== Homo sapiens TJAP1 (Tight junction-associated protein 1) (entries 1 to 186 of 373) ==

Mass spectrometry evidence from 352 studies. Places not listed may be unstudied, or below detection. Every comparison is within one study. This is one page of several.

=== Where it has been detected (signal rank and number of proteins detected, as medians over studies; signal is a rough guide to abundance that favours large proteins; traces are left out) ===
soleus muscle; no. 480 of 5800 (1 study)
right atrium; no. 1100 of 5300 (1 study)
MD55A3 cells; no. 1800 of 7700 (1 study)
embryoid bodies; no. 1800 of 7200 (1 study)
foreskin fibroblasts; no. 1900 of 7200 (1 study)
left atrium; no. 1600 of 5300 (1 study)
skin fibroblasts; no. 1900 of 6500 (2 studies, 1500 to 2200)
CHME3 cells; no. 1400 of 3800 (1 study)
Ramos cells; no. 1600 of 4700 (2 studies, 1200 to 2000)
OE19 cells; no. 1400 of 3200 (1 study)
2-cell embryo; no. 1900 of 6100 (1 study)
NCI-H929 cells; no. 2400 of 8500 (1 study)
iPSC-derived retinal pigment epithelium; no. 2300 of 7600 (1 study)
OCI-AML3 cells; no. 1500 of 2900 (1 study)
blood platelets; no. 1900 of 4100 (1 study)
A431/CCKBR cells; no. 1700 of 3500 (1 study)
pancreatic cancer cell lines; no. 1800 of 3500 (1 study)
SNU-387 cells; no. 2400 of 6300 (2 studies, 1600 to 3100)
LM2 cells; no. 2600 of 7400 (1 study)
A431 cells; no. 2800 of 7900 (3 studies, 2600 to 3100)
aortic smooth muscle cells; no. 2200 of 5300 (1 study)
HFFF-TERT fibroblasts (Homo sapiens with Human betaherpesvirus 5); no. 2800 of 7800 (1 study)
VCaP cells; no. 2700 of 7100 (1 study)
dermal fibroblasts; no. 2500 of 5900 (5 studies, 2300 to 3900)
COR-L24 cells; no. 3000 of 8500 (1 study)
mesenchymal stem cells; no. 2700 of 6900 (2 studies, 2500 to 3000)
iPSC-derived endothelial cells; no. 2700 of 6700 (1 study)
cultured adipocytes; no. 2600 of 6000 (1 study)
Kasumi-1 cells; no. 2200 of 4200 (1 study)
MM.1S cells; no. 2900 of 6800 (5 studies, 2500 to 3700)
KMS-34 cells; no. 2400 of 4700 (1 study)
BeWo b30 cells; no. 2300 of 4000 (1 study)
HFFF2 cells; no. 3000 of 6700 (1 study)
luminal progenitor cells; no. 2800 of 5800 (1 study)
BJ-5ta cells; no. 3000 of 6400 (1 study)
H4 cells; no. 2700 of 5100 (1 study)
D283 Med cells; no. 3700 of 9600 (1 study)
glioblastoma cells; no. 3500 of 8700 (2 studies, 2700 to 4400)
iPSC-derived cardiomyocytes; no. 3500 of 8600 (2 studies, 2700 to 4300)
JJN-3 cells; no. 3500 of 8400 (1 study)
Mast97 cells; no. 3600 of 8700 (1 study)
lung tumor; no. 3200 of 6800 (2 studies, 3000 to 3500)
LP-1 cells; no. 3500 of 8100 (1 study)
SU.86.86 cells; no. 3500 of 7900 (1 study)
HFFF-TERT fibroblasts (Homo sapiens with human cytomegalovirus); no. 3000 of 5800 (1 study)
U2OS cells; no. 3400 of 7400 (9 studies, middle half 2800 to 4000)
induced pluripotent stem cells; no. 3500 of 7800 (10 studies, middle half 2600 to 4300)
LX-2 cells; no. 3400 of 7300 (2 studies, 3300 to 3500)
SaOS-2 cells; no. 2900 of 5400 (2 studies, 2300 to 3600)
pericytes (Homo sapiens with Severe acute respiratory syndrome coronavirus 2); no. 3200 of 6500 (1 study)
skeletal muscle; no. 2800 of 5100 (1 study)
HT-1080 cells; no. 3700 of 8500 (2 studies, 3300 to 4100)
SK-MEL-28 cells; no. 4200 of 11000 (1 study)
breast tumor; no. 2600 of 4100 (1 study)
LNCaP AI cells; no. 3300 of 6700 (1 study)
22Rv1 cells; no. 3200 of 6100 (2 studies, 2800 to 3500)
RC-K8 cells; no. 3600 of 7800 (1 study)
H1299 cells; no. 3500 of 7500 (2 studies, 2900 to 4100)
NCI-H1568 cells; no. 3400 of 7200 (1 study)
Hs 578T cells; no. 3000 of 5500 (1 study)
germinal vesicle oocytes; no. 3200 of 6000 (1 study)
Caco-2 cells; no. 3100 of 5800 (2 studies, 1400 to 4800)
BLM cells; no. 3600 of 7700 (1 study)
pericytes (Homo sapiens with Human immunodeficiency virus 1 with Severe acute respiratory syndrome coronavirus 2); no. 3300 of 6500 (1 study)
intestinal organoid monolayers (Homo sapiens with microbial community); no. 3300 of 6300 (1 study)
PC-3 cells; no. 3600 of 7500 (4 studies, 2400 to 4400)
keratinocytes; no. 2600 of 3800 (1 study)
KCNR cells; no. 3900 of 8700 (1 study)
GSC456 glioblastoma stem cells; no. 3500 of 7000 (1 study)
NCI-H1975 cells; no. 3700 of 7900 (1 study)
Ewing sarcoma cells; no. 3600 of 7300 (1 study)
MDA-MB-231 cells; no. 3300 of 6200 (15 studies, middle half 2800 to 3500)
renal proximal tubular epithelial cells; no. 3600 of 7500 (1 study)
MEL202 R625G-DEG cells; no. 3700 of 7900 (1 study)
bone marrow mesenchymal stem cells; no. 3500 of 7100 (1 study)
HaCaT cells; no. 3800 of 8400 (3 studies, 3300 to 4800)
Calu-3 cells; no. 3600 of 7400 (2 studies, 2600 to 4700)
endothelial colony forming cells; no. 3800 of 8300 (1 study)
renal proximal tubular epithelial cells (Homo sapiens with BK polyomavirus); no. 3700 of 7500 (1 study)
RKO cells; no. 3600 of 7100 (4 studies, 2600 to 4100)
KBM-7 cells; no. 3700 of 7500 (1 study)
THP-1 macrophages (Homo sapiens with Vaccinia virus); no. 3600 of 7200 (1 study)
lentoid bodies; no. 4000 of 8700 (1 study)
Flp-In T-REx 293 cells; no. 3900 of 8300 (1 study)
MRC-5 cells; no. 3300 of 5900 (1 study)
HFFF2 cells (Homo sapiens with Human betaherpesvirus 5); no. 3600 of 6800 (1 study)
HFFF-TERT fibroblasts; no. 3600 of 6900 (2 studies, 3500 to 3600)
MRC-5 cells (Homo sapiens with Simian adenovirus Y25 with Severe acute respiratory syndrome coronavirus 2); no. 3300 of 5900 (1 study)
HaCaT cells (Homo sapiens with Human alphaherpesvirus 1); no. 3500 of 6600 (1 study)
KYSE-270 cells; no. 4000 of 8300 (1 study)
T-REx-293 cells; no. 4100 of 8900 (1 study)
embryonic stem cells; no. 4100 of 9000 (3 studies, 3600 to 4300)
MAST109 cells; no. 4100 of 8700 (1 study)
osteosarcoma cells; no. 3700 of 7100 (1 study)
TIG-3 cells; no. 3600 of 6700 (1 study)
TT cells; no. 3900 of 8100 (1 study)
THP-1 macrophages; no. 3300 of 5500 (5 studies, 1100 to 3900)
HL-60 cells; no. 3400 of 5900 (1 study)
NCI-H292 cells; no. 3400 of 6000 (1 study)
induced hepatocytes; no. 3400 of 5900 (1 study)
T24 cells; no. 3900 of 7700 (2 studies, 3000 to 4800)
pancreatic neuroendocrine neoplasm; no. 3700 of 7000 (1 study)
OCI-Ly1 cells; no. 3900 of 7900 (1 study)
HFFF-TERT fibroblasts (Homo sapiens with Vaccinia virus); no. 3700 of 6900 (2 studies, 3500 to 3800)
PANC-1 cells; no. 3700 of 7200 (4 studies, 3400 to 3900)
cancer cell lines; no. 3700 of 6900 (2 studies, 3600 to 3700)
urothelial cells (Homo sapiens with BK polyomavirus); no. 3800 of 7500 (1 study)
urothelial cells; no. 3900 of 7500 (1 study)
H441 cells; no. 3900 of 7700 (2 studies, 3600 to 4300)
AML cells; no. 3500 of 6200 (2 studies, 3100 to 3900)
MFM223 and MDA-MB-231 cells; no. 3700 of 6900 (1 study)
kidney tubular epithelial cells; no. 4300 of 9200 (1 study)
HMC3 cells; no. 4000 of 8100 (2 studies, 3300 to 4800)
MDA-MB-231-LM2 cells; no. 3400 of 5600 (1 study)
lymphoma cell lines; no. 4300 of 9100 (1 study)
AC16 cells; no. 3600 of 6500 (2 studies, 3200 to 4100)
MIA PaCa-2 cells; no. 3700 of 6500 (4 studies, 2800 to 5700)
choroid plexus organoids; no. 3600 of 6300 (1 study)
giant cell tumor of bone cells; no. 3800 of 7000 (1 study)
THP-1 cells; no. 3600 of 6100 (6 studies, 2100 to 4500)
HCCLM3 cells; no. 3500 of 5800 (1 study)
SUM159PT cells; no. 3700 of 6400 (3 studies, 3700 to 4400)
cancer-associated fibroblasts; no. 3800 of 6700 (2 studies, 3300 to 4300)
MCF10A cells; no. 3900 of 6800 (4 studies, 3600 to 4900)
H9 embryonic stem cells; no. 3200 of 4600 (1 study)
Calu-3 cells (Homo sapiens with Severe acute respiratory syndrome coronavirus 2); no. 4000 of 7400 (3 studies, 2700 to 4300)
1BR3-hTERT cells; no. 4100 of 7400 (1 study)
kidney endothelial cells; no. 4300 of 8500 (1 study)
MOLT-4 cells; no. 3700 of 6100 (1 study)
1321N1 cells; no. 4900 of 11000 (1 study)
A375 cells; no. 3900 of 6800 (7 studies, 1800 to 4100)
HepG2 cells; no. 4200 of 8000 (10 studies, middle half 3700 to 4700)
GAMG cells; no. 4000 of 7000 (2 studies, 3900 to 4000)
SK-N-BE(2) cells; no. 4100 of 7600 (1 study)
NB1 cells; no. 4400 of 8300 (2 studies, 3800 to 5000)
aortic endothelial cells; no. 4400 of 8600 (1 study)
pericytes; no. 3900 of 6500 (1 study)
cerebral organoids; no. 3800 of 6500 (2 studies, 3400 to 4300)
K562 cells; no. 4300 of 8200 (4 studies, 2200 to 5600)
T-ALL cells; no. 4200 of 7500 (1 study)
adrenal gland; no. 4000 of 6900 (2 studies, 3800 to 4200)
DAOY cells; no. 4000 of 7000 (1 study)
mesangial cells; no. 4000 of 6800 (1 study)
HUVEC-CS cells; no. 3700 of 5900 (1 study)
hESC-derived organoids; no. 4100 of 7200 (1 study)
Ishikawa cells; no. 4000 of 6800 (1 study)
jejunal enteroids; no. 4000 of 6700 (1 study)
Huh7 cells; no. 4800 of 9800 (3 studies, 4500 to 5700)
NT2-D1 cells; no. 3400 of 4800 (1 study)
SK-MEL-147 cells; no. 4400 of 8000 (1 study)
patient-derived tumoroids; no. 4000 of 6600 (1 study)
osteoblasts; no. 4100 of 7100 (1 study)
iPSC-derived microglia; no. 4000 of 6700 (2 studies, 3600 to 4400)
HAP1 cells; no. 4300 of 7600 (5 studies, 3700 to 5600)
HUVEC; no. 4300 of 7500 (4 studies, 2800 to 5200)
LS180 cells; no. 5200 of 11000 (1 study)
SK-MEL-2 cells; no. 4000 of 6600 (1 study)
lung endothelial cells; no. 4600 of 8500 (1 study)
retinal pigment epithelium; no. 4200 of 7100 (1 study)
MDA-MB-468 cells; no. 4100 of 6700 (3 studies, 3900 to 5000)
bone marrow plasma cells; no. 3800 of 5900 (1 study)
KURAMOCHI cells; no. 3600 of 5100 (1 study)
OPM-2 cells; no. 4500 of 8100 (1 study)
U1 cells (Homo sapiens with Human immunodeficiency virus 1); no. 4000 of 6400 (1 study)
prostate cancer cells; no. 4900 of 9600 (1 study)
BT-549 cells; no. 4300 of 7200 (2 studies, 4000 to 4600)
brain endothelial cells; no. 4600 of 8500 (1 study)
liver endothelial cells; no. 4600 of 8400 (1 study)
NCI-H2030 cells; no. 4000 of 6200 (1 study)
LPS141 cells; no. 4100 of 6600 (1 study)
A-498 cells; no. 4300 of 7400 (1 study)
hTERT RPE-1 cells; no. 4500 of 7800 (2 studies, 3800 to 5100)
QBI-293 cells; no. 4200 of 7000 (1 study)
T cells; no. 3700 of 5400 (1 study)
EBC-1 cells; no. 4300 of 7100 (1 study)
jejunal enterocytes; no. 4000 of 6200 (1 study)
fibroblasts (Homo sapiens with Murine respirovirus); no. 4400 of 7300 (1 study)
K029A cells; no. 4100 of 6300 (1 study)
CD34+ hematopoietic stem/progenitor cells; no. 4300 of 7000 (1 study)
cardiac organoids; no. 4200 of 6600 (1 study)
ARPE-19 cells; no. 4700 of 8300 (1 study)
HCT116 cells; no. 4300 of 7100 (6 studies, 3900 to 5100)
DLD-1 cells; no. 4900 of 8900 (3 studies, 3800 to 5600)
LNCaP cells; no. 4100 of 6300 (1 study)
pancreas; no. 4100 of 6200 (1 study)
monocyte-derived macrophages; no. 3900 of 5900 (3 studies, 3700 to 4000)